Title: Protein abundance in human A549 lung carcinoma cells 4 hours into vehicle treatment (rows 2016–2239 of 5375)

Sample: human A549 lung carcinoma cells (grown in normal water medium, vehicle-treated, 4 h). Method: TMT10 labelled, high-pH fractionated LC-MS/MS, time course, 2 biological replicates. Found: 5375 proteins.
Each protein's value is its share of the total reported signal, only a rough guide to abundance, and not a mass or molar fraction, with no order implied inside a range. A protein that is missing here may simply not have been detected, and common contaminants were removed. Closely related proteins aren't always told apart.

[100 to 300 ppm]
symbol,name
AARSD1,Alanyl-tRNA editing protein Aarsd1
ACP1,Low molecular weight phosphotyrosine protein phosphatase
AFAP1,Actin filament-associated protein 1
AFAP1L2,Actin filament-associated protein 1-like 2
AGO2,Protein argonaute-2
AIFM2,Ferroptosis suppressor protein 1
ANKHD1,Ankyrin repeat and KH domain-containing protein 1
ARHGAP17,Rho GTPase-activating protein 17
ARHGEF10,Rho guanine nucleotide exchange factor 10
ARID4B,AT-rich interactive domain-containing protein 4B
ARL2,ADP-ribosylation factor-like protein 2
ARL8B,ADP-ribosylation factor-like protein 8B
ATP1B1,Sodium/potassium-transporting ATPase subunit beta-1
ATP5MG,"ATP synthase F(0) complex subunit g, mitochondrial"
B4DLN1,Mitochondrial dicarboxylate carrier
BPNT1,"3'(2'),5'-bisphosphate nucleotidase 1"
BROX,BRO1 domain-containing protein BROX
C17orf75,Protein Njmu-R1
CAPZA1,F-actin-capping protein subunit alpha-1
CARHSP1,Calcium-regulated heat-stable protein 1
CASP8,Caspase-8
CAVIN2,Caveolae-associated protein 2
CDK2,Cyclin-dependent kinase 2
CDK5,Cyclin-dependent kinase 5
CERS2,Ceramide synthase 2
CERT1,Ceramide transfer protein
CHD8,Chromodomain-helicase-DNA-binding protein 8
CHMP1B,Charged multivesicular body protein 1b
CHMP3,Charged multivesicular body protein 3
CHP1,Calcineurin B homologous protein 1
CKS1B,Cyclin-dependent kinases regulatory subunit 1
CLCC1,Chloride channel CLIC-like protein 1
CLPB,Mitochondrial disaggregase
CMAS,N-acylneuraminate cytidylyltransferase
CNBP,CCHC-type zinc finger nucleic acid binding protein
CNTN1,Contactin-1
COA3,"Cytochrome c oxidase assembly factor 3 homolog, mitochondrial"
COIL,Coilin
CRKL,Crk-like protein
CSNK1A1,Casein kinase I isoform alpha
CSTF1,Cleavage stimulation factor subunit 1
CTSB,Cathepsin B
CTSL,Procathepsin L
CUL5,Cullin-5
DCBLD2,"Discoidin, CUB and LCCL domain-containing protein 2"
DDX20,Probable ATP-dependent RNA helicase DDX20
DDX39A,ATP-dependent RNA helicase DDX39A
DDX41,Probable ATP-dependent RNA helicase DDX41
DENND10/DENND10P1,DENN domain-containing protein 10
DENND4C,DENN domain-containing protein 4C
DHX16,Pre-mRNA-splicing factor ATP-dependent RNA helicase DHX16
DNAJA3,"DnaJ homolog subfamily A member 3, mitochondrial"
DNAJC13,DnaJ homolog subfamily C member 13
DOCK7,Dedicator of cytokinesis protein 7
DPM1,Dolichol-phosphate mannosyltransferase subunit 1
DTD1,D-aminoacyl-tRNA deacylase 1
DUSP3,Dual specificity protein phosphatase 3
ECHDC1,Ethylmalonyl-CoA decarboxylase
EHBP1,EH domain-binding protein 1
EIF1/EIF1B,Eukaryotic translation initiation factor 1
EIF2B4,Translation initiation factor eIF2B subunit delta
EIF6,Eukaryotic translation initiation factor 6
ELMO2,Engulfment and cell motility protein 2
EPDR1,Mammalian ependymin-related protein 1
ERGIC3,Endoplasmic reticulum-Golgi intermediate compartment protein 3
ESYT2,Extended synaptotagmin-2
EWSR1,RNA-binding protein EWS
EXOSC2,Exosome complex component RRP4
EXOSC9,Exosome complex component RRP45
FADS2,Acyl-CoA 6-desaturase
FAF1,FAS-associated factor 1
FAM3C,Protein FAM3C
FAM98B,Protein FAM98B
FASTKD5,"FAST kinase domain-containing protein 5, mitochondrial"
FBXO22,F-box only protein 22
FKBP8,Peptidyl-prolyl cis-trans isomerase FKBP8
GAK,Cyclin-G-associated kinase
GATAD2A,Transcriptional repressor p66-alpha
GGH,Gamma-glutamyl hydrolase
GLB1,Beta-galactosidase
GLDC,"Glycine dehydrogenase (decarboxylating), mitochondrial"
GNG12,Guanine nucleotide-binding protein G(I)/G(S)/G(O) subunit gamma-12
GPATCH8,G patch domain-containing protein 8
GRWD1,Glutamate-rich WD repeat-containing protein 1
GTF2E2,Transcription initiation factor IIE subunit beta
GTF3C2,General transcription factor 3C polypeptide 2
H3BN98,40S ribosomal protein S15a
HACD2,Very-long-chain (3R)-3-hydroxyacyl-CoA dehydratase 2
HCCS,Holocytochrome c-type synthase
HEBP2,Heme-binding protein 2
HMGB3,High mobility group protein B3
HNRNPLL,Heterogeneous nuclear ribonucleoprotein L-like
HPGD,15-hydroxyprostaglandin dehydrogenase [NAD(+)]
IAH1,Isoamyl acetate-hydrolyzing esterase 1 homolog
IDI1,Isopentenyl-diphosphate Delta-isomerase 1
IFT27,Intraflagellar transport protein 27 homolog
IGBP1,Immunoglobulin-binding protein 1
IKBKG,NF-kappa-B essential modulator
IRF2BP2,Interferon regulatory factor 2-binding protein 2
ISCU,Iron-sulfur cluster assembly enzyme ISCU
ITSN2,Intersectin-2
KDELR1/KDELR2,ER lumen protein-retaining receptor 1
KDM1A,Lysine-specific histone demethylase 1A
KDM3B,Lysine-specific demethylase 3B
KRI1,Protein KRI1 homolog
KYAT3,Kynurenine--oxoglutarate transaminase 3
LENG8,Leukocyte receptor cluster member 8
MAIP1,"m-AAA protease-interacting protein 1, mitochondrial"
MAP2K1,Dual specificity mitogen-activated protein kinase kinase 1
MDN1,Midasin
MESD,LRP chaperone MESD
MFF,Mitochondrial fission factor
MIA3,Transport and Golgi organization protein 1 homolog
MON2,Protein MON2 homolog
MRPL3,Large ribosomal subunit protein uL3m
MRPS31,Small ribosomal subunit protein mS31
MTOR,Serine/threonine-protein kinase mTOR
MTUS1,Microtubule-associated tumor suppressor 1
NAGK,N-acetyl-D-glucosamine kinase
NDUFA10,"NADH dehydrogenase [ubiquinone] 1 alpha subcomplex subunit 10, mitochondrial"
NDUFA8,NADH dehydrogenase [ubiquinone] 1 alpha subcomplex subunit 8
NDUFS2,"NADH dehydrogenase [ubiquinone] iron-sulfur protein 2, mitochondrial"
NDUFS6,"NADH dehydrogenase [ubiquinone] iron-sulfur protein 6, mitochondrial"
NDUFS7,"NADH dehydrogenase [ubiquinone] iron-sulfur protein 7, mitochondrial"
NDUFS8,"NADH dehydrogenase [ubiquinone] iron-sulfur protein 8, mitochondrial"
NDUFV2,"NADH dehydrogenase [ubiquinone] flavoprotein 2, mitochondrial"
NFKB2,Nuclear factor NF-kappa-B p100 subunit
NIF3L1,NIF3-like protein 1
NIPSNAP1,Protein NipSnap homolog 1
NPTN,Neuroplastin
NSA2,Ribosome biogenesis protein NSA2 homolog
NUMB,Protein numb homolog
OCIAD1,OCIA domain-containing protein 1
OXSR1,Serine/threonine-protein kinase OSR1
PAFAH1B2,Platelet-activating factor acetylhydrolase IB subunit alpha2
PCLAF,PCNA-associated factor
PDS5B,Sister chromatid cohesion protein PDS5 homolog B
PFDN4,Prefoldin subunit 4
PFDN5,Prefoldin subunit 5
PFKL,"ATP-dependent 6-phosphofructokinase, liver type"
PGP,Glycerol-3-phosphate phosphatase
PLGRKT,Plasminogen receptor (KT)
POLR2G,DNA-directed RNA polymerase II subunit RPB7
POLR2H,"DNA-directed RNA polymerases I, II, and III subunit RPABC3"
PPCS,Phosphopantothenate--cysteine ligase
PPFIA1,Liprin-alpha-1
PPP6R1,Serine/threonine-protein phosphatase 6 regulatory subunit 1
PPT1,Palmitoyl-protein thioesterase 1
PRKAR2A,cAMP-dependent protein kinase type II-alpha regulatory subunit
PRPS2,Ribose-phosphate pyrophosphokinase 2
PRPSAP1,Phosphoribosyl pyrophosphate synthase-associated protein 1
PRRC1,Protein PRRC1
PTPA,Serine/threonine-protein phosphatase 2A activator
PWP1,Periodic tryptophan protein 1 homolog
RAB11FIP1,Rab11 family-interacting protein 1
RAB14,Ras-related protein Rab-14
RACGAP1,Rac GTPase-activating protein 1
RAE1,mRNA export factor RAE1
RB1,Retinoblastoma-associated protein
RBM27,RNA-binding protein 27
RDH11,Retinol dehydrogenase 11
REXO2,"Oligoribonuclease, mitochondrial"
RHOG,Rho-related GTP-binding protein RhoG
RHPN2,Rhophilin-2
RIMOC1,RAB7A-interacting MON1-CCZ1 complex subunit 1
RNMT,mRNA cap guanine-N(7) methyltransferase
RPS15,Small ribosomal subunit protein uS19
RRP9,U3 small nucleolar RNA-interacting protein 2
RTN4,Reticulon-4
SAP30BP,SAP30-binding protein
SCAF8,SR-related and CTD-associated factor 8
SCAMP1,Secretory carrier-associated membrane protein 1
SENP3,Sentrin-specific protease 3
SETD7,Histone-lysine N-methyltransferase SETD7
SH3BGRL,Adapter SH3BGRL
SH3GLB2,Endophilin-B2
SIRPA/SIRPB1,Tyrosine-protein phosphatase non-receptor type substrate 1
SLC16A3,Monocarboxylate transporter 4
SLC26A2,Sulfate transporter
SMC5,Structural maintenance of chromosomes protein 5
SMG8,Nonsense-mediated mRNA decay factor SMG8
SNRPC,U1 small nuclear ribonucleoprotein C
SRPK1,SRSF protein kinase 1
SRSF11,Serine/arginine-rich splicing factor 11
SRSF5,Serine/arginine-rich splicing factor 5
STAMBP,STAM-binding protein
STRN3,Striatin-3
STX8,Syntaxin-8
SUPV3L1,"ATP-dependent RNA helicase SUPV3L1, mitochondrial"
TACO1,Translational activator of cytochrome c oxidase 1
TATDN1,Deoxyribonuclease TATDN1
TMED10,Transmembrane emp24 domain-containing protein 10
TMED4,Transmembrane emp24 domain-containing protein 4
TMEM245,Transmembrane protein 245
TOMM22,Mitochondrial import receptor subunit TOM22 homolog
TOMM34,Mitochondrial import receptor subunit TOM34
TRA2A,Transformer-2 protein homolog alpha
TRAF2,TNF receptor-associated factor 2
TRIOBP,TRIO and F-actin-binding protein
TRMT112,Multifunctional methyltransferase subunit TRM112-like protein
TRMT1L,tRNA (guanine(27)-N(2))-dimethyltransferase
TRRAP,Transformation/transcription domain-associated protein
TSG101,Tumor susceptibility gene 101 protein
TSNAX,Translin-associated protein X
TUBGCP2,Gamma-tubulin complex component 2
TWF2,Twinfilin-2
UBE2G1,Ubiquitin-conjugating enzyme E2 G1
UBE2S,Ubiquitin-conjugating enzyme E2 S
UBE2V2,Ubiquitin-conjugating enzyme E2 variant 2
UBL5,Ubiquitin-like protein 5
UBXN4,UBX domain-containing protein 4
UPP1,Uridine phosphorylase 1
UQCR10,Cytochrome b-c1 complex subunit 9
UQCRFS1,"Cytochrome b-c1 complex subunit Rieske, mitochondrial"
USP47,Ubiquitin carboxyl-terminal hydrolase 47
VPS4B,Vacuolar protein sorting-associated protein 4B
VTA1,Vacuolar protein sorting-associated protein VTA1 homolog
WDR48,WD repeat-containing protein 48
WDR82,WD repeat-containing protein 82
WIPF2,WAS/WASL-interacting protein family member 2
YTHDF3,YTH domain-containing family protein 3
ZCCHC8,Zinc finger CCHC domain-containing protein 8
ZMYND8,MYND-type zinc finger-containing chromatin reader ZMYND8
ZNF281,Zinc finger protein 281